## KIF13B Kinesin family member 13B in Chlorocebus sabaeus

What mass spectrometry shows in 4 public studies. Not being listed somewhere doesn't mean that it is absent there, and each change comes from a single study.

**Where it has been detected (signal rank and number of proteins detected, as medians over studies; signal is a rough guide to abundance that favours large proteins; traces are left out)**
- Vero E6 cells  #980 of 5100 (2 studies, 530 to 1400)
- Vero E6 cells (Chlorocebus sabaeus with Severe acute respiratory syndrome coronavirus 2)  #1400 of 4400 (3 studies, 830 to 1900)
- COS-7 cells  #3400 of 7900 (1 study)